**Rattus norvegicus Complement C1q subcomponent subunit A (C1qa)**

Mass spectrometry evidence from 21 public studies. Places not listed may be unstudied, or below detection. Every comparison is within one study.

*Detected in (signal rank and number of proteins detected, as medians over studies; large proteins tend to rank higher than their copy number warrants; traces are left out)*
- cerebrospinal fluid; #160 of 480 (1 study)
- blood plasma; #140 of 230 (3 studies, 120 to 210)
- biotube graft; #600 of 1600 (1 study)
- cochlea; #1000 of 2000 (1 study)
- spinal cord; #2000 of 4900 (3 studies, 1100 to 3200)
- submandibular gland; #2600 of 4700 (1 study)
- cerebral cortex; #2400 of 3900 (1 study)
- right atrium; #3100 of 5700 (1 study)
- left atrium; #3100 of 5600 (1 study)
- liver; #3200 of 5600 (2 studies, 2600 to 3700)
- neurointermediate lobe of pituitary; #3600 of 7000 (1 study)
- hippocampus; #5100 of 8500 (2 studies, 4800 to 5300)
- heart; #4600 of 6700 (1 study)

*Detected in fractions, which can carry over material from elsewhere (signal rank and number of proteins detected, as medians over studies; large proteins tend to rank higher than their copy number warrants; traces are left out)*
- liver, microsomes; #890 of 5400 (1 study)

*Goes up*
- MCAO with 7 days reperfusion vs sham [right cerebral cortex of adult rats]: 2.5x (n=4)
- MCAO with 14 days reperfusion vs sham [right cerebral cortex of adult rats]: 3x (n=4)
- NHE6 knockout vs wild type [hippocampus of young (1.5-month-old) male rats]: 1.6x (n=7)
- NHE6 knockout vs wild type [hippocampus of 8.5-month-old male rats]: 2.5x (n=7)
- 3 h after oleic acid vs before treatment [lung tissue of rats]: 3.6x (n=3)
- 24 h after oleic acid vs before treatment [lung tissue of rats]: 1.9x (n=3)
- cryoapplication spinal cord injury site vs intact (15 h) [spinal cord of adult Sprague-Dawley rats]: 2.9x (n=2)

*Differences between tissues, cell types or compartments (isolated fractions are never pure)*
- defect callus with scaffold vs contralateral bone, non-diabetic rats, 21 days [femoral bone tissue of rats]: 1.4x lower (n=4)
- left atrium vs left ventricle [heart tissue of rats]: 2.7x higher (n=3)